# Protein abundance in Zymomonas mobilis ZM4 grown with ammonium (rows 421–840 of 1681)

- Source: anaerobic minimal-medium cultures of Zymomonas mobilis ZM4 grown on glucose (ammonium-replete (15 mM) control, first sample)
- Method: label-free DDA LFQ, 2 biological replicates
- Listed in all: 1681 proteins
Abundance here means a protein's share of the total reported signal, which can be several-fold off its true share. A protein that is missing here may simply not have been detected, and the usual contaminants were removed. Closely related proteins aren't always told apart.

rank	id	protein	share (%)
421	lysA	Diaminopimelate decarboxylase	0.04
422	mutS	DNA mismatch repair protein MutS	0.04
423	leuD	3-isopropylmalate dehydratase small subunit	0.04
424	ZMO0427	Cysteine desulfurase	0.04
425	ZMO0087	Uncharacterized protein	0.04
426	ZMO1251	DUF3617 family protein	0.04
427	ZMO0713	Ppx/GppA phosphatase	0.04
428	ZMO0478	Two component transcriptional regulator, winged helix family	0.04
429	ZMO1323	histidine kinase	0.039
430	ZMO1767	UTP--glucose-1-phosphate uridylyltransferase	0.039
431	pyrH	Uridylate kinase	0.039
432	ZMO1718	Uncharacterized protein	0.039
433	pdxA	4-hydroxythreonine-4-phosphate dehydrogenase	0.039
434	ZMO1897		0.039
435	ZMO1430	Efflux transporter, RND family, MFP subunit	0.039
436	ZMO1722	S-(hydroxymethyl)glutathione dehydrogenase	0.038
437	rpsU	Small ribosomal subunit protein bS21	0.038
438	ZMO0627	Uncharacterized protein	0.038
439	ZMO1740	Glutathione peroxidase	0.038
440	ZMO1100	Nucleotidyl transferase	0.038
441	ZMO0806	Leucyl aminopeptidase	0.038
442	proA	Gamma-glutamyl phosphate reductase	0.038
443	ZMO0086	GTP pyrophosphokinase rsh	0.038
444	hisA	1-(5-phosphoribosyl)-5-[(5-phosphoribosylamino)methylideneamino] imidazole-4-carboxamide isomerase	0.038
445	ZMO1409	Inositol monophosphatase	0.038
446	ZMO1934	N-6 DNA methylase	0.037
447	ZMO0435	17 kDa surface antigen	0.037
448	ZMO1312	Parvulin-like PPIase	0.037
449	ZMO1396	Uncharacterized protein	0.037
450	ZMO0075	PhoH-like protein	0.037
451	thrB	Homoserine kinase	0.037
452	ZMO2017	Capsule biosynthesis phosphatase	0.037
453	ZMO1423	Peptidase M16 domain protein	0.036
454	ZMO0232	RNA methyltransferase, TrmH family, group 3	0.036
455	accA	Acetyl-coenzyme A carboxylase carboxyl transferase subunit alpha	0.036
456	ZMO1898	Sec translocon accessory complex subunit YajC	0.036
457	ZMO0999	Threonylcarbamoyl-AMP synthase	0.036
458	ZMO0937	Aromatic-amino-acid transaminase	0.036
459	rimP	Ribosome maturation factor RimP	0.036
460	hisG	ATP phosphoribosyltransferase	0.035
461	ZMO0499	Penicillin-binding protein, 1A family	0.035
462	ZMO0355		0.035
463	rsfS	Ribosomal silencing factor RsfS	0.035
464	ZMO1180		0.035
465	ZMO0073	CBS domain containing protein	0.035
466	ZMO1408	Peptidase S9B dipeptidylpeptidase IV domain protein	0.035
467	ZMO0200		0.034
468	pyrB	Aspartate carbamoyltransferase catalytic subunit	0.034
469	ZMO1924		0.034
470	ZMO1885	NADH:flavin oxidoreductase/NADH oxidase	0.034
471	ZMO0964	RND efflux system, outer membrane lipoprotein, NodT family	0.034
472	ZMO0776	Methyltransferase type 12	0.034
473	ZMO0911	Polysaccharide export protein	0.033
474	hisE	Phosphoribosyl-ATP pyrophosphatase	0.033
475	ZMO2031		0.033
476	astB	N-succinylarginine dihydrolase	0.033
477	ZMO1021	Alpha/beta fold family hydrolase-like protein	0.033
478	yidC	Membrane protein insertase YidC	0.033
479	ZMO0974	Hopanoid biosynthesis associated protein HpnK	0.033
480	dapB	4-hydroxy-tetrahydrodipicolinate reductase	0.033
481	ZMO0804		0.032
482	ZMO1460	3-mercaptopyruvate sulfurtransferase	0.032
483	ZMO1130	CinA domain protein	0.032
484	ZMO1690	Chaperone DnaJ domain protein	0.032
485	glyQ	Glycine--tRNA ligase alpha subunit	0.032
486	surE	5'-nucleotidase SurE	0.031
487	ZMO0041		0.031
488	gpsA	Glycerol-3-phosphate dehydrogenase [NAD(P)+]	0.031
489	ZMO1384		0.031
490	ZMO1816	Nif-specific regulatory protein	0.031
491	ZMO0971	Adenine deaminase	0.031
492	ZMO1963	Citrate synthase	0.031
493	ZMO0198		0.031
494	ZMO0410	Hsp33 protein	0.03
495	ZMO1135	Peptidase U62 modulator of DNA gyrase	0.03
496	glmM	Phosphoglucosamine mutase	0.03
497	ZMO1528	Acriflavin resistance protein	0.03
498	ZMO0281	Transcriptional regulator, TetR family	0.03
499	murG	UDP-N-acetylglucosamine--N-acetylmuramyl-(pentapeptide) pyrophosphoryl-undecaprenol N-acetylglucosamine transferase	0.03
500	ZMO1442	Glucosamine inositolphosphorylceramide transferase 1 N-terminal domain-containing protein	0.03
501	proB	Glutamate 5-kinase	0.03
502	ZMO1913		0.03
503	glmU	Bifunctional protein GlmU	0.03
504	ZMO1525	RND efflux system, outer membrane lipoprotein, NodT family	0.03
505	ZMO1348		0.03
506	ZMO0035	Ankyrin	0.029
507	prfA	Peptide chain release factor 1	0.029
508	ZMO1264	Mandelate racemase/muconate lactonizing protein	0.029
509	ZMO0896	PAS domain-containing protein	0.029
510	ZMO1389	Cytochrome c biogenesis protein transmembrane region	0.029
511	ZMO1571	Cytochrome bd ubiquinol oxidase subunit I	0.029
512	ZMO0570		0.029
513	ZMO1441	FAD dependent oxidoreductase	0.029
514	ZMO0779	Efflux transporter, RND family, MFP subunit	0.029
515	ZMO1844	Oxidoreductase domain protein	0.029
516	hcp	Hydroxylamine reductase	0.028
517	ZMO0743		0.028
518	ZMO0131	Metallophosphoesterase	0.028
519	ZMO1667	Carboxyl-terminal protease	0.028
520	rlmN	Dual-specificity RNA methyltransferase RlmN	0.028
521	ZMO1374	NAD-dependent epimerase/dehydratase	0.028
522	ZMO1299	Capsular polysaccharide biosynthesis protein	0.028
523	ZMO0179	fructose-bisphosphate aldolase	0.028
524	dnaJ	Chaperone protein DnaJ	0.028
525	ZMO0221	Transcriptional regulator, CarD family	0.028
526	ZMO0511	Uncharacterized acyl-CoA thioester hydrolase ZMO0511	0.028
527	ZMO1763	Uncharacterized protein	0.028
528	phoD	Alkaline phosphatase PhoD	0.028
529	ZMO0270	Uncharacterized protein	0.027
530	ZMO1198	5-aminolevulinate synthase	0.027
531	ZMO1350	Molybdopterin binding domain protein	0.027
532	ZMO0287	Efflux transporter, RND family, MFP subunit	0.027
533	ZMO0908	Lipopolysaccharide biosynthesis protein	0.027
534	rppH	RNA pyrophosphohydrolase	0.027
535	ribH	6,7-dimethyl-8-ribityllumazine synthase	0.027
536	ZMO0487	HpcH/HpaI aldolase	0.027
537	ZMO0559	ATPase	0.027
538	ZMO0693	OsmC family protein	0.027
539	gmk	Guanylate kinase	0.026
540	ZMO0655	adenosine deaminase	0.026
541	ZMO0603	Flagellar motor protein MotA	0.026
542	ZMO1646		0.026
543	ZMO0565	ATP-dependent helicase HrpB	0.026
544	ZMO0867	Hopanoid-associated sugar epimerase	0.026
545	cysD	Sulfate adenylyltransferase subunit 2	0.026
546	ZMO0003		0.026
547	ZMO0629	Flagellin	0.026
548	ZMO1354	OmpA/MotB domain protein	0.026
549	ZMOp124		0.026
550	ZMO1214	DEAD-box ATP-dependent RNA helicase RhpA	0.026
551	ZMO0325	Beta-barrel assembly complex subunit BamF	0.026
552	ZMO1429	RND efflux system, outer membrane lipoprotein, NodT family	0.026
553	ZMO0583		0.026
554	ZMO0278	3'-5' exonuclease	0.026
555	ZMO1556	Glutamate--cysteine ligase	0.026
556	ZMO1298	TonB-dependent receptor plug	0.026
557	ZMO0576	Pseudouridine synthase	0.025
558	ZMO1876	DUF2497 domain-containing protein	0.025
559	ZMO1415	Scaffold protein Nfu/NifU	0.025
560	ZMO1229		0.025
561	ZMO0062	Aldo/keto reductase	0.025
562	aroC	Chorismate synthase	0.025
563	hisF	Imidazole glycerol phosphate synthase subunit HisF	0.025
564	hisH	Imidazole glycerol phosphate synthase subunit HisH	0.025
565	ZMO1008	FAD linked oxidase domain protein	0.025
566	ZMO0201	Glutamine amidotransferase of anthranilate synthase	0.025
567	ZMO1845	PhnA protein	0.024
568	ZMO1812		0.024
569	ZMO1518	Inositol monophosphatase	0.024
570	ZMO1758		0.024
571	ZMO0125	Cys-tRNA(Pro)/Cys-tRNA(Cys) deacylase	0.024
572	ZMO1283	Transcriptional regulator, LacI family	0.024
573	ZMO1370	N-carbamoylputrescine amidase	0.024
574	ZMO0865	Replicative DNA helicase	0.024
575	ZMO0708		0.023
576	ZMO0252	Major intrinsic protein	0.023
577	ZMO1085	Cellulose synthase operon C domain protein	0.023
578	ZMO1439	Nitrilase/cyanide hydratase and apolipoprotein N-acyltransferase	0.023
579	ZMO0439	Pseudouridine synthase	0.023
580	ZMO0425	FeS assembly ATPase SufC	0.023
581	ZMO1538	DNA polymerase III subunit alpha	0.023
582	ZMO0764	Palmitoyl-protein thioesterase ABHD10, mitochondrial	0.023
583	ZMO0072	NHL repeat-containing protein	0.023
584	murE	UDP-N-acetylmuramoyl-L-alanyl-D-glutamate--2,6-diaminopimelate ligase	0.022
585	ZMO0423	FeS assembly protein SufB	0.022
586	tgt	Queuine tRNA-ribosyltransferase	0.022
587	ZMO1233	mannose-1-phosphate guanylyltransferase	0.022
588	ZMO1993	Alcohol dehydrogenase GroES domain protein	0.022
589	ZMO1385	Toxic anion resistance family protein	0.022
590	dut	Deoxyuridine 5'-triphosphate nucleotidohydrolase	0.022
591	ZMO1760	Extracellular ligand-binding receptor	0.022
592	ZMO0605	Flagellar hook-associated protein 1	0.022
593	ZMO0432	Arginase/agmatinase/formiminoglutamase	0.022
594	ZMO1604	Phosphodiesterase I	0.021
595	trmFO	Methylenetetrahydrofolate--tRNA-(uracil-5-)-methyltransferase TrmFO	0.021
596	ZMO0140	protein-tyrosine-phosphatase	0.021
597	mnmA	tRNA-specific 2-thiouridylase MnmA	0.021
598	ZMO1569	Pyruvate formate-lyase-activating enzyme	0.021
599	ZMO0935	Glutathione S-transferase domain protein	0.021
600	cysH	Phosphoadenosine 5'-phosphosulfate reductase	0.021
601	ZMO1705	Thioredoxin domain protein	0.021
602	ZMO1914	Integrase family protein	0.021
603	ZMO1003	hydroxymethylpyrimidine kinase	0.021
604	ZMO1489	3-deoxy-D-manno-octulosonate cytidylyltransferase	0.021
605	phoU	Phosphate-specific transport system accessory protein PhoU homolog	0.021
606	ZMOp408		0.021
607	ZMO0111	ABC transporter related protein	0.021
608	ZMO0757	TPR repeat-containing protein	0.021
609	ZMO1420		0.021
610	ZMO0113	aminodeoxychorismate synthase	0.021
611	ZMO1818	4Fe-4S ferredoxin iron-sulfur binding domain protein	0.021
612	ZMO1228	Dipeptide epimerase	0.021
613	ZMO0654	Chitooligosaccharide deacetylase	0.021
614	ZMO1475	TonB-dependent receptor plug	0.021
615	ZMO0353	4-diphosphocytidyl-2C-methyl-D-erythritol synthase	0.021
616	ZMO1747	Methylenetetrahydrofolate reductase	0.02
617	ZMO0148	DUF2141 domain-containing protein	0.02
618	ZMO0827		0.02
619	ZMO1745	Methionine synthase	0.02
620	ispE	4-diphosphocytidyl-2-C-methyl-D-erythritol kinase	0.02
621	ZMO1192	Molybdopterin-synthase adenylyltransferase	0.02
622	ZMO0442	HAD-superfamily hydrolase, subfamily IA, variant 3	0.02
623	ZMO1047	Phosphate-binding protein PstS	0.02
624	ZMO1730	serine O-acetyltransferase	0.02
625	ZMO1436	DUF3576 domain-containing protein	0.02
626	ZMO1177	Regulatory protein VirG	0.02
627	ZMO1678	prephenate dehydratase	0.02
628	ZMO1190		0.02
629	def	Peptide deformylase	0.02
630	ZMO0778	Acriflavin resistance protein	0.02
631	ZMO0602	OmpA/MotB domain protein	0.02
632	ZMOp126		0.019
633	ZMO1842	FAD:protein FMN transferase	0.019
634	ZMO0788	Gluconate 2-dehydrogenase (Acceptor)	0.019
635	ZMO1651	phosphoenolpyruvate--protein phosphotransferase	0.019
636	ZMO1873	Glutaredoxin	0.019
637	ZMO1235	Ferric uptake regulator, Fur family	0.019
638	ZMO1400	N-acetyltransferase domain-containing protein	0.019
639	dapF	Diaminopimelate epimerase	0.019
640	ZMO1096		0.019
641	ZMO0760	Glyoxalase/bleomycin resistance protein/dioxygenase	0.019
642	ZMO1573	Dyp-type peroxidase family	0.019
643	ZMO0628	Glycosyl transferase family 2	0.019
644	bioB	Biotin synthase	0.019
645	ZMO0017	Fmu (Sun) domain protein	0.018
646	ZMO1800	Phenazine biosynthesis protein PhzF family	0.018
647	rimO	Ribosomal protein uS12 methylthiotransferase RimO	0.018
648	uppS	Isoprenyl transferase	0.018
649	obg	GTPase Obg	0.018
650	ZMO0784		0.018
651	trpR	NAD(P)H dehydrogenase (quinone)	0.018
652	ubiE	Ubiquinone/menaquinone biosynthesis C-methyltransferase UbiE	0.018
653	ZMO0719	Lytic transglycosylase catalytic	0.018
654	flgI	Flagellar P-ring protein	0.018
655	ZMO1599	Hopanoid biosynthesis associated RND transporter like protein HpnN	0.018
656	zrp	HTH-type transcriptional regulator Zrp	0.018
657	ZMO1698		0.018
658	ZMO1805	phosphoglycolate phosphatase	0.018
659	ZMO1033	Cyclopropane-fatty-acyl-phospholipid synthase	0.018
660	ZMO0781	Transcriptional regulator, LysR family	0.018
661	ZMO1070		0.018
662	ZMO1093	Hydrolase, TatD family	0.018
663	ZMO1016	Mammalian cell entry related domain protein	0.018
664	ZMO0414	MJ0042 family finger-like protein	0.018
665	ZMO0335	ATPase MipZ	0.018
666	ZMO1870	Probable nicotinate-nucleotide pyrophosphorylase [carboxylating]	0.017
667	ZMO1956	DNA repair protein RecN	0.017
668	ZMO0555	YlxR domain-containing protein	0.017
669	ZMO0853	Peptidyl-prolyl cis-trans isomerase	0.017
670	ZMO1387	Two component transcriptional regulator, winged helix family	0.017
671	ZMO0019	Heparinase II/III family protein	0.017
672	ligA	DNA ligase	0.017
673	ZMO1087	Lytic murein transglycosylase	0.017
674	ZMO0227		0.017
675	ZMO0558	Glucose sorbosone dehydrogenase	0.017
676	rph	Ribonuclease PH	0.017
677	ZMO1328	tRNA/rRNA methyltransferase (SpoU)	0.017
678	ZMO1908	SmpA/OmlA domain protein	0.017
679	ZMO0918	Catalase	0.017
680	ZMO0564	Polyprenyl synthetase	0.017
681	ZMO0298	Uncharacterized protein	0.017
682	kup	Probable potassium transport system protein Kup	0.017
683	ZMO1589	TIR protein	0.017
684	hpnE	Hydroxysqualene dehydroxylase	0.017
685	ZMO1521	Uncharacterized protein	0.017
686	ruvC	Crossover junction endodeoxyribonuclease RuvC	0.017
687	ZMO0889	Aldose 1-epimerase	0.017
688	ZMO0311		0.017
689	ZMO0038		0.017
690	ZMO1327	Phosphocarrier, HPr family	0.017
691	murD	UDP-N-acetylmuramoylalanine--D-glutamate ligase	0.017
692	ZMO0574	DNA 3'-5' helicase	0.016
693	ZMO1703	Ubiquinone biosynthesis hydroxylase, UbiH/UbiF/VisC/COQ6 family	0.016
694	ZMO0537		0.016
695	ZMO1797		0.016
696	ZMO0899		0.016
697	lipA	Lipoyl synthase	0.016
698	ZMO0945	Aldose 1-epimerase	0.016
699	ZMO0426	SufBD protein	0.016
700	ZMO0763	Tetratricopeptide domain protein	0.016
701	ZMO1434	LPS-assembly lipoprotein	0.016
702	ZMO0411		0.016
703	ZMO0604	Flagellin domain protein	0.016
704	ZMO1060	Superoxide dismutase	0.016
705	queF	NADPH-dependent 7-cyano-7-deazaguanine reductase	0.016
706	ZMO2041		0.016
707	miaB	tRNA-2-methylthio-N(6)-dimethylallyladenosine synthase	0.016
708	ZMO0840	Sporulation domain protein	0.016
709	ZMO1548	Squalene-hopene cyclase	0.016
710	ZMO0572	ABC transporter, conserved site	0.016
711	ZMO0821	Pyridoxal-5'-phosphate-dependent protein beta subunit	0.015
712	ZMO1656	Transcriptional regulator, XRE family	0.015
713	cysG	Siroheme synthase	0.015
714	flgH	Flagellar L-ring protein	0.015
715	mscL	Large-conductance mechanosensitive channel	0.015
716	ZMO0345	Endonuclease/exonuclease/phosphatase	0.015
717	ZMO0162	Protein TolR	0.015
718	rnd	Ribonuclease D	0.015
719	ZMO0619	Flagella basal body P-ring formation protein FlgA	0.015
720	ZMO0863		0.015
721	ZMO1817	FeMo cofactor biosynthesis protein NifB	0.015
722	ZMO1355	ABC transporter related protein	0.015
723	ZMO1671	Uncharacterized protein	0.015
724	ZMO1054		0.015
725	ZMO0350	ParB-like nuclease	0.015
726	ZMO0925	Cold-shock DNA-binding domain protein	0.015
727	ZMO0309	Uncharacterized oxidoreductase YghA	0.015
728	ZMO0188	TonB-dependent siderophore receptor	0.015
729	ZMO0787	Glucose-methanol-choline oxidoreductase	0.015
730	ZMO0716	Polyphosphate kinase-2-related domain-containing protein	0.015
731	ZMO1749	VacJ family lipoprotein	0.015
732	ZMO1315	Uncharacterized protein	0.015
733	ZMO1901	Inner membrane protein	0.015
734	clpS	ATP-dependent Clp protease adapter protein ClpS	0.015
735	fmt	Methionyl-tRNA formyltransferase	0.015
736	ZMO1828	Nitrogen fixation protein NifX	0.015
737	ZMO0861		0.015
738	ZMOp123		0.015
739	ZMO1612	Toluene tolerance family protein	0.015
740	ZMO1738	Two component transcriptional regulator, LytTR family	0.015
741	secB	Protein-export protein SecB	0.014
742	ZMO0156	Uncharacterized protein	0.014
743	ZMO1702	DNA translocase FtsK	0.014
744	ZMO0666	DUF1318 domain-containing protein	0.014
745	ZMOp325		0.014
746	ZMO0312	Amidohydrolase	0.014
747	ZMOp212		0.014
748	ZMO1504	Stringent starvation protein B	0.014
749	mnmG	tRNA uridine 5-carboxymethylaminomethyl modification enzyme MnmG	0.014
750	ZMO0061	Histidine acid phosphatase	0.014
751	ZMO1909	DUF177 domain-containing protein	0.014
752	ZMO1173	Translocation and assembly module TamB C-terminal domain-containing protein	0.014
753	ZMO1105	histidine kinase	0.014
754	thyA	Thymidylate synthase	0.013
755	ZMO1271	uroporphyrinogen-III C-methyltransferase	0.013
756	ZMO1701	Outer membrane lipoprotein carrier protein LolA	0.013
757	ZMO1892	Lipoprotein	0.013
758	ZMO1712	Peptidyl-prolyl cis-trans isomerase	0.013
759	ZMO0636	Flagellar assembly protein FliH	0.013
760	ZMO0652	Flagellar secretion chaperone FliS	0.013
761	ZMOp121		0.013
762	rsmH	Ribosomal RNA small subunit methyltransferase H	0.013
763	ZMO1211	Pyridine nucleotide-disulfide oxidoreductase dimerization region	0.013
764	queA	S-adenosylmethionine:tRNA ribosyltransferase-isomerase	0.013
765	ZMO1351	Carboxymethylenebutenolidase	0.013
766	xseB	Exodeoxyribonuclease 7 small subunit	0.013
767	ZMOp328		0.013
768	ruvB	Holliday junction branch migration complex subunit RuvB	0.013
769	ZMO1746	Methionine synthase	0.013
770	ZMO0598	Integrase family protein	0.013
771	ZMO1957	Glycosyl transferase group 1	0.013
772	trpF	N-(5'-phosphoribosyl)anthranilate isomerase	0.013
773	ZMO0282	Efflux transporter, RND family, MFP subunit	0.013
774	ZMO1861	2-nitropropane dioxygenase NPD	0.013
775	ZMO0921	Uncharacterized protein	0.013
776	ihfA	Integration host factor subunit alpha	0.013
777	ZMO1520	DUF2093 domain-containing protein	0.013
778	ZMO1221	Uncharacterized protein	0.013
779	engB	GTP-binding protein EngB	0.013
780	ZMOp418		0.013
781	plsX	Phosphate acyltransferase	0.013
782	ZMO0275	ABC transporter related protein	0.013
783	ZMO0970	Purine nucleoside permease	0.013
784	trpC	Indole-3-glycerol phosphate synthase	0.013
785	ZMO1063	Phage shock protein A, PspA	0.012
786	ZMO1754	Aldehyde Dehydrogenase	0.012
787	ZMO0443	Ribonucleoside-diphosphate reductase subunit beta	0.012
788	ZMO0682	CRISPR-associated protein, Csy1 family	0.012
789	ZMO1794	TIGR02300 family protein	0.012
790	psd	Phosphatidylserine decarboxylase proenzyme	0.012
791	ZMO0103	Beta-lactamase	0.012
792	ZMO0589		0.012
793	ZMO0161	MotA/TolQ/ExbB proton channel	0.012
794	ZMO0191	DSBA oxidoreductase	0.012
795	ZMO1491	Outer membrane protein beta-barrel domain-containing protein	0.012
796	ZMO0803	Sporulation domain protein	0.012
797	ZMO1392	DUF2141 domain-containing protein	0.012
798	ZMO1636	Import inner membrane translocase subunit Tim44	0.012
799	ZMO1022	Cysteine desulfurase	0.012
800	ZMO1773	Aldo/keto reductase	0.012
801	ZMO0083	Chemotaxis protein CheA	0.012
802	ZMO0578	Sodium:dicarboxylate symporter	0.012
803	adhA	Alcohol dehydrogenase 1	0.012
804	ZMO0989	Heat shock protein Hsp20	0.012
805	ZMO1099	Double-strand break repair protein AddB	0.012
806	ZMO0322	Riboflavin biosynthesis protein	0.012
807	ZMO0026	Sel1 domain protein repeat-containing protein	0.012
808	ZMO1978	ParB-like partition protein	0.012
809	ZMO1067	Fe-S metabolism associated SufE	0.012
810	ZMO1029	ABC transporter related protein	0.012
811	ZMO1611	DUF3618 domain-containing protein	0.012
812	queC	7-cyano-7-deazaguanine synthase	0.012
813	tatA	Sec-independent protein translocase protein TatA	0.012
814	ZMO1056	Polynucleotide adenylyltransferase region	0.012
815	ZMO1975	Ornithine cyclodeaminase/mu-crystallin	0.012
816	ZMO1889	SAM-dependent methyltransferase-like protein	0.012
817	ZMO0115	Probable branched-chain-amino-acid aminotransferase	0.012
818	rsmG	Ribosomal RNA small subunit methyltransferase G	0.012
819	ZMO1592	Alanine racemase	0.012
820	ZMO0575	Methyltransferase	0.012
821	smpB	SsrA-binding protein	0.012
822	ZMO1043	LemA family protein	0.012
823	ZMO0886	DUF192 domain-containing protein	0.011
824	hslV	ATP-dependent protease subunit HslV	0.011
825	ZMO1451	Purine nucleoside permease	0.011
826	ZMO0916	Heavy metal transport/detoxification protein	0.011
827	ZMO1181	N-formylglutamate amidohydrolase	0.011
828	ZMO0354		0.011
829	ZMO1527	Acriflavin resistance protein	0.011
830	ZMO0503	Glycosyl transferase family 2	0.011
831	ZMO0612	Basal-body rod modification protein FlgD	0.011
832	ZMO0979	TonB-dependent receptor	0.011
833	ZMO0926	Mammalian cell entry related domain protein	0.011
834	ZMO0081		0.011
835	ZMO1761		0.011
836	ZMO1896		0.011
837	ZMO0752	Histidine phosphotransferase ChpT C-terminal domain-containing protein	0.011
838	ZMO1334	YceI family protein	0.011
839	ZMO1827	Nitrogenase iron-molybdenum cofactor biosynthesis protein NifN	0.011
840	ZMO0472	RpsU-divergently transcribed protein	0.011